Title: Homo sapiens NID2 – Nidogen-2 (entries 1 to 274 of 548)

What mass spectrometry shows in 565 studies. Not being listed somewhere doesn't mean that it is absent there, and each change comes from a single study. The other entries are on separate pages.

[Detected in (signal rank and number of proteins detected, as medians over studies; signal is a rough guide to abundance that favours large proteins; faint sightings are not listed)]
decidua [no. 37 of 1900 (1 study)]
lentoid bodies [no. 86 of 8700 (1 study)]
epiretinal membrane [no. 37 of 1200 (1 study)]
inner limiting membrane [no. 29 of 670 (1 study)]
lymph node [no. 51 of 2000 (1 study)]
vestibular schwannoma [no. 28 of 530 (1 study)]
placental villi (Homo sapiens with Zika virus) [no. 69 of 3200 (1 study)]
iris [no. 64 of 2800 (1 study)]
placental villi [no. 73 of 3200 (1 study)]
thyroid [no. 73 of 1900 (2 studies, 57 to 89)]
lens capsule [no. 46 of 680 (2 studies, 24 to 68)]
synovial membrane [no. 150 of 7000 (1 study)]
ovarian carcinoma [no. 120 of 4400 (1 study)]
thyroid gland [no. 130 of 4100 (2 studies, 100 to 170)]
outer annulus fibrosus [no. 94 of 1500 (1 study)]
cardiac organoids [no. 180 of 5200 (2 studies, 95 to 260)]
chorionic villi [no. 83 of 1100 (2 studies, 41 to 120)]
thoracic aorta [no. 210 of 6800 (1 study)]
subcutaneous adipose tissue [no. 150 of 3100 (4 studies, 91 to 260)]
visceral adipose tissue [no. 130 of 2300 (3 studies, 120 to 240)]
cardiac microtissue [no. 160 of 3300 (1 study)]
craniopharyngioma [no. 170 of 3600 (1 study)]
kidney tubulointerstitium [no. 260 of 6800 (1 study)]
amniotic fluid [no. 140 of 1700 (2 studies, 92 to 180)]
left ventricle myocardium [no. 170 of 2700 (3 studies, 120 to 740)]
pancreatic stroma [no. 150 of 2000 (1 study)]
glomeruli [no. 210 of 3800 (2 studies, 84 to 330)]
prostate [no. 170 of 2500 (5 studies, 150 to 1300)]
nucleus pulposus [no. 100 of 830 (1 study)]
midbrain organoids [no. 230 of 4400 (2 studies, 140 to 330)]
paraganglioma [no. 220 of 3500 (1 study)]
left atrial appendage [no. 180 of 2200 (1 study)]
NP/inner annulus fibrosus [no. 130 of 990 (1 study)]
trigeminal ganglion [no. 190 of 2300 (1 study)]
iPSC-derived retinal pigment epithelium [no. 350 of 7600 (1 study)]
interventricular septum [no. 310 of 5400 (1 study)]
iPSC-derived cardioids [no. 290 of 4600 (1 study)]
myocardium [no. 230 of 2800 (1 study)]
intestine [no. 220 of 2600 (1 study)]
sural nerve [no. 140 of 920 (1 study)]
alveolar type 2 epithelial cells [no. 230 of 2600 (1 study)]
inner annulus fibrosus [no. 140 of 970 (1 study)]
glioblastoma [no. 400 of 6400 (3 studies, 390 to 5900)]
mammary gland [no. 160 of 950 (1 study)]
pancreatic neuroendocrine neoplasm [no. 440 of 7000 (1 study)]
peripheral nerve [no. 110 of 450 (1 study)]
breast [no. 270 of 2600 (5 studies, 130 to 1100)]
uterosacral ligament [no. 160 of 870 (1 study)]
nasal mucosa [no. 270 of 2400 (2 studies, 160 to 380)]
breast lobules [no. 170 of 900 (1 study)]
pancreatic tumor [no. 400 of 5100 (4 studies, 330 to 460)]
glomerulus [no. 230 of 1600 (6 studies, 200 to 280)]
pleura [no. 430 of 5500 (1 study)]
tubulointerstitium [no. 210 of 1300 (1 study)]
HFFF2 cells [no. 480 of 6700 (1 study)]
coronary artery smooth muscle cells [no. 360 of 3600 (2 studies, 220 to 510)]
coronary artery [no. 180 of 880 (1 study)]
medulloblastoma [no. 540 of 7700 (2 studies, 440 to 640)]
olfactory mucosa [no. 360 of 3300 (1 study)]
exocrine pancreas parenchyma [no. 310 of 2500 (1 study)]
pancreatic tumor stroma [no. 280 of 1900 (1 study)]
lung fibroblasts on scaffold [no. 130 of 390 (1 study)]
temporal artery [no. 420 of 4200 (1 study)]
heart [no. 320 of 2400 (6 studies, 240 to 690)]
adrenal medulla [no. 330 of 2400 (1 study)]
gastric tumor stroma [no. 260 of 1500 (1 study)]
iPSC-derived endothelial cells [no. 560 of 6700 (1 study)]
left ventricle [no. 510 of 5000 (5 studies, 230 to 1100)]
choroid plexus organoids [no. 580 of 6300 (1 study)]
medulloblastoma tumor [no. 660 of 8300 (1 study)]
right atrial appendage [no. 460 of 3900 (1 study)]
appendix [no. 340 of 2000 (1 study)]
intracranial artery [no. 160 of 420 (1 study)]
kidney [no. 430 of 3100 (8 studies, middle half 300 to 580)]
iPSC-derived cardiac cells [no. 660 of 6800 (1 study)]
cerebral arteries [no. 170 of 430 (1 study)]
iPSC-derived skeletal muscle cells [no. 280 of 1200 (1 study)]
placenta [no. 340 of 1500 (2 studies, 65 to 610)]
kidney tubules [no. 610 of 5000 (1 study)]
pericytes (Homo sapiens with Severe acute respiratory syndrome coronavirus 2) [no. 700 of 6500 (1 study)]
heart left ventricle [no. 480 of 3100 (5 studies, 210 to 1200)]
colon [no. 590 of 4300 (8 studies, middle half 540 to 1600)]
dermis [no. 380 of 1800 (2 studies, 100 to 650)]
occipital artery [no. 580 of 4200 (1 study)]
cortex-derived Silk-Ovarioids [no. 220 of 580 (1 study)]
articular cartilage [no. 550 of 3800 (2 studies, 180 to 930)]
mitral valve [no. 400 of 1900 (2 studies, 100 to 700)]
Burkitt lymphoma tumor [no. 650 of 4900 (1 study)]
esophagus [no. 650 of 4600 (4 studies, 78 to 1500)]
arterial media [no. 250 of 670 (1 study)]
umbilical artery [no. 220 of 500 (1 study)]
medulla-derived Silk-Ovarioids [no. 240 of 580 (1 study)]
exocrine pancreas [no. 820 of 6700 (1 study)]
tumor [no. 800 of 6200 (1 study)]
pericytes (Homo sapiens with Human immunodeficiency virus 1 with Severe acute respiratory syndrome coronavirus 2) [no. 830 of 6500 (1 study)]
kidney organoids [no. 640 of 3800 (2 studies, 640 to 650)]
retinal pigment epithelium [no. 890 of 7100 (1 study)]
cerebral organoids [no. 860 of 6500 (6 studies, 320 to 4300)]
ovarian tumor [no. 940 of 7300 (3 studies, 400 to 2800)]
cerebrospinal fluid [no. 310 of 820 (24 studies, middle half 250 to 400)]
anterior lens capsule [no. 820 of 5500 (1 study)]
pericytes [no. 900 of 6500 (1 study)]
fibroblastic foci [no. 500 of 2000 (2 studies, 450 to 550)]
meningioma [no. 450 of 1600 (2 studies, 74 to 820)]
myospheres [no. 560 of 2500 (1 study)]
skeletal muscle [no. 530 of 2100 (16 studies, middle half 460 to 600)]
kidney cortex [no. 790 of 4600 (2 studies, 700 to 880)]
carotid atherosclerotic plaque [no. 780 of 4400 (1 study)]
platelets [no. 680 of 3300 (6 studies, 340 to 1900)]
stem cell-derived cardiomyocyte aggregates [no. 750 of 4000 (1 study)]
adrenal gland [no. 960 of 6300 (3 studies, 180 to 1500)]
follicular fluid [no. 390 of 980 (1 study)]
pancreatic islets [no. 960 of 5800 (2 studies, 780 to 1100)]
urinary bladder [no. 520 of 1600 (1 study)]
pancreas [no. 790 of 3600 (6 studies, 380 to 3400)]
skin dermal-epidermal junction [no. 400 of 920 (1 study)]
bile duct [no. 910 of 4600 (1 study)]
brain capillary [no. 270 of 390 (1 study)]
abdominal aorta [no. 330 of 600 (1 study)]
type 2 skeletal muscle fibers [no. 590 of 1900 (1 study)]
lung [no. 760 of 3100 (9 studies, middle half 660 to 880)]
teratoma [no. 800 of 3400 (1 study)]
breast tumor [no. 860 of 3700 (6 studies, 490 to 1500)]
liver metastasis [no. 1200 of 7000 (1 study)]
aqueous humor [no. 440 of 940 (4 studies, 420 to 540)]
mesangial cells [no. 1200 of 6800 (1 study)]
lung tumor [no. 1000 of 4700 (5 studies, 890 to 1300)]
pancreatic tumor epithelium [no. 830 of 3200 (1 study)]
lymph node perfusate [no. 570 of 1500 (1 study)]
metastatic pancreatic ductal adenocarcinoma tumor [no. 1200 of 7000 (1 study)]
right ventricle myocardium [no. 770 of 2600 (1 study)]
ileum [no. 910 of 3500 (1 study)]
skeletal muscle fibers [no. 710 of 2200 (7 studies, 360 to 840)]
cardiac fibroblasts [no. 860 of 3200 (2 studies, 650 to 1100)]
skin [no. 820 of 2900 (11 studies, middle half 560 to 1100)]
ovary [no. 930 of 3600 (2 studies, 490 to 1400)]
placenta barrier model [no. 1300 of 7000 (1 study)]
head and neck squamous cell carcinoma tumor [no. 1500 of 9200 (1 study)]
oral squamous cell carcinoma [no. 1100 of 4600 (1 study)]
aortic valve [no. 990 of 3800 (1 study)]
colon mucosa [no. 980 of 3700 (4 studies, 620 to 2600)]
colorectal tumor [no. 1000 of 4000 (5 studies, 560 to 3000)]
type 1 skeletal muscle fibers [no. 710 of 1900 (1 study)]
blood platelets [no. 830 of 2600 (4 studies, 490 to 1100)]
blood outgrowth endothelial cells [no. 1500 of 8300 (1 study)]
pheochromocytoma cells [no. 1000 of 3600 (1 study)]
adipocytes [no. 1000 of 3700 (2 studies, 440 to 1600)]
melanoma [no. 1400 of 6100 (2 studies, 930 to 1800)]
meninges [no. 910 of 2800 (2 studies, 360 to 1500)]
motor cortex [no. 960 of 3000 (1 study)]
endothelial cells [no. 1200 of 4300 (1 study)]
fibroblasts (Homo sapiens with Human betaherpesvirus 5) [no. 1500 of 6900 (1 study)]
DKFZ-BT66 cells [no. 1300 of 5700 (1 study)]
high-grade glioma [no. 1000 of 3500 (2 studies, 740 to 1300)]
muscle-tendon tissue [no. 1000 of 3000 (1 study)]
metastatic tumor [no. 840 of 2100 (1 study)]
colorectal adenoma [no. 1300 of 5200 (2 studies, 470 to 2200)]
brainstem organoids [no. 1000 of 3000 (1 study)]
liver spheroids [no. 1500 of 5900 (1 study)]
iPSC-derived cardiomyocytes [no. 1300 of 4600 (8 studies, middle half 780 to 1700)]
sonicate fluid [no. 1000 of 2700 (1 study)]
endothelial colony forming cells [no. 1800 of 8300 (1 study)]
skull [no. 1300 of 4200 (2 studies, 710 to 1900)]
carotid artery [no. 930 of 2200 (1 study)]
transplanted colon organoids [no. 1400 of 4700 (1 study)]
left atrium [no. 1500 of 5300 (1 study)]
SK-OV-3 cells [no. 1100 of 2800 (2 studies, 1000 to 1200)]
colon submucosa/wall [no. 1100 of 3000 (1 study)]
glioblastoma tumor [no. 1200 of 3100 (1 study)]
foreskin fibroblasts [no. 1800 of 7200 (1 study)]
olfactory bulb [no. 1200 of 3000 (2 studies, 1200 to 1300)]
fibroblasts (Homo sapiens with Murine respirovirus) [no. 1900 of 7300 (1 study)]
pancreatic β-like cell spheroids [no. 1100 of 2400 (1 study)]
fibroblasts [no. 2000 of 7300 (3 studies, 880 to 4700)]
gastric tumor tissue [no. 890 of 1500 (1 study)]
prefrontal cortex [no. 2100 of 8500 (1 study)]
Merkel cell carcinoma xenograft tumor (Homo sapiens with Mus musculus) [no. 2400 of 11000 (1 study)]
perirhinal cortex [no. 1600 of 4900 (1 study)]
HFFF-TERT fibroblasts (Homo sapiens with Human betaherpesvirus 5) [no. 2000 of 7000 (2 studies, 850 to 3100)]
IMR-90 cells [no. 2000 of 7500 (1 study)]
right atrium [no. 1700 of 5200 (2 studies, 1400 to 2000)]
mature scar [no. 900 of 1400 (1 study)]
skull bone marrow [no. 1600 of 4300 (1 study)]
brain [no. 1700 of 5100 (3 studies, 1000 to 2600)]
iPSC-derived astrocytes [no. 2000 of 6900 (3 studies, 1200 to 2000)]
rectal cancer [no. 1500 of 4000 (1 study)]
HFF-1 cells [no. 1800 of 5400 (1 study)]
myotubes [no. 1200 of 2500 (1 study)]
ARPE-19 cells [no. 2200 of 8300 (1 study)]
white matter [no. 1800 of 5200 (2 studies, 1600 to 2000)]
iPSC-derived myoblasts [no. 1900 of 5700 (1 study)]
TIG-3 cells [no. 2000 of 6700 (1 study)]
tonsil [no. 1800 of 5000 (1 study)]
melanoma tumor [no. 1300 of 2700 (1 study)]
valve interstitial cells [no. 2200 of 7600 (1 study)]
mesenchymal stem cells [no. 2000 of 6300 (1 study)]
colorectal cancer organoids [no. 2000 of 6400 (1 study)]
gastric tumor tissue immune cells [no. 1000 of 1600 (1 study)]
HFFF-TERT fibroblasts (Homo sapiens with human cytomegalovirus) [no. 2200 of 7300 (1 study)]
brainstem [no. 1600 of 4000 (1 study)]
retina [no. 1600 of 4100 (2 studies, 1200 to 2100)]
olfactory neuroepithelial cells [no. 1400 of 2900 (1 study)]
liver sinusoidal endothelial cells [no. 2200 of 6800 (1 study)]
cardiac endothelial cells [no. 2500 of 8400 (1 study)]
urine [no. 1200 of 1900 (4 studies, 740 to 1600)]
HFFF-TERT fibroblasts [no. 2300 of 6900 (2 studies, 1000 to 3600)]
colon goblet cells [no. 2300 of 6800 (1 study)]
ovarian clear cell carcinoma cells [no. 2200 of 6100 (1 study)]
entorhinal cortex [no. 2000 of 4800 (1 study)]
CA1 region of hippocampus [no. 2100 of 5300 (1 study)]
peripheral blood mononuclear cells [no. 2300 of 6500 (2 studies, 1700 to 3000)]
JHOC-5 cells [no. 2400 of 6900 (2 studies, 1900 to 2800)]
internal thoracic artery endothelial cells [no. 1600 of 3000 (1 study)]
frontal lobe [no. 1600 of 3000 (1 study)]
femoral artery [no. 1800 of 3600 (1 study)]
coronary artery endothelial cells [no. 2100 of 4800 (1 study)]
hippocampus [no. 2000 of 4200 (3 studies, 1600 to 2700)]
soleus muscle [no. 2100 of 4700 (2 studies, 940 to 3200)]
iPSC-derived podocytes [no. 1800 of 3400 (1 study)]
lung adenocarcinoma [no. 2100 of 4800 (2 studies, 750 to 3500)]
liver [no. 2200 of 4800 (14 studies, middle half 1100 to 2700)]
substantia nigra [no. 2200 of 5000 (2 studies, 2000 to 2500)]
cerebral cortex [no. 2400 of 5500 (4 studies, 2100 to 4400)]
HFFF2 cells (Homo sapiens with Human betaherpesvirus 5) [no. 2700 of 6800 (1 study)]
Purkinje cells [no. 1900 of 3400 (1 study)]
jejunal mucosa [no. 2700 of 6400 (1 study)]
aortic endothelial cells [no. 2600 of 6100 (2 studies, 1500 to 3800)]
skin fibroblasts [no. 2700 of 6500 (2 studies, 990 to 4500)]
vertebra [no. 2600 of 5700 (1 study)]
hepatic stellate cells [no. 2800 of 6400 (1 study)]
cultured adipocytes [no. 2700 of 6000 (1 study)]
premotor cortex [no. 2100 of 3700 (1 study)]
pelvis [no. 2600 of 5400 (1 study)]
dermal fibroblasts [no. 2700 of 5800 (4 studies, 2100 to 4100)]
kidney tubular epithelial cells [no. 3400 of 9200 (1 study)]
hTERT RPE-1 cells [no. 3200 of 7800 (2 studies, 3000 to 3400)]
MRC-5 cells [no. 2200 of 3600 (2 studies, 520 to 3800)]
brain organoids (Homo sapiens with Oropouche virus) [no. 2600 of 5200 (1 study)]
Huh7 xenograft tumor (Homo sapiens with Mus musculus) [no. 2400 of 4400 (1 study)]
patient-derived tumoroids [no. 3000 of 6600 (1 study)]
OVSAHO cells [no. 2700 of 5000 (1 study)]
brown adipocytes [no. 2100 of 3100 (1 study)]
cerebellum [no. 2400 of 3700 (2 studies, 2200 to 2500)]
DKFZ-BT40 cells [no. 2900 of 5600 (1 study)]
liver endothelial cells [no. 3600 of 8400 (1 study)]
SKOV3-IP1 cells [no. 3100 of 6300 (1 study)]
proximal tubular epithelial cells [no. 3100 of 6400 (1 study)]
astrocytes (Homo sapiens with Human immunodeficiency virus 1 with Severe acute respiratory syndrome coronavirus 2) [no. 2900 of 5600 (1 study)]
iPSC-derived astrocytes (Homo sapiens with JC polyomavirus) [no. 3400 of 7600 (1 study)]
astrocytes (Homo sapiens with Severe acute respiratory syndrome coronavirus 2) [no. 3000 of 5600 (1 study)]
HFF-1 cells (Homo sapiens with Human betaherpesvirus 5) [no. 3000 of 5100 (1 study)]
temporal cortex [no. 3000 of 5300 (1 study)]
ES-2 cells [no. 3000 of 4800 (1 study)]
hippocampal graft (Homo sapiens with Mus musculus) [no. 3800 of 7600 (1 study)]
astrocytes [no. 3300 of 5600 (1 study)]
osteoblasts [no. 3700 of 7100 (1 study)]
prostate cancer organoids [no. 3800 of 7100 (1 study)]
A2780 cells [no. 3200 of 4900 (1 study)]
NIH:OVCAR-3 cells [no. 3200 of 4900 (1 study)]
umbilical vein endothelial cells [no. 3700 of 6500 (1 study)]
BJ-5ta cells [no. 3700 of 6400 (1 study)]
dermal microvascular endothelial cells [no. 3800 of 6500 (1 study)]
frontal cortex [no. 3400 of 5100 (2 studies, 2300 to 4600)]
IGROV1 cells [no. 3500 of 5200 (1 study)]
CaOV3 cells [no. 3400 of 5000 (1 study)]
fibroblasts (Homo sapiens with human cytomegalovirus) [no. 3900 of 6600 (1 study)]
pelvis bone marrow [no. 3600 of 5500 (1 study)]
A549-hACE2 cells [no. 4100 of 6700 (1 study)]
A549-hACE2 cells (Homo sapiens with Severe acute respiratory syndrome coronavirus 2) [no. 4200 of 6700 (1 study)]
brain microvascular endothelial cells [no. 4200 of 6500 (2 studies, 3000 to 5300)]
cholangiocytes [no. 4500 of 7500 (1 study)]
renal proximal tubular epithelial cells [no. 4200 of 6400 (1 study)]
renal proximal tubular epithelial cells (Homo sapiens with BK polyomavirus) [no. 4200 of 6400 (1 study)]
1BR3-hTERT cells [no. 4500 of 7400 (1 study)]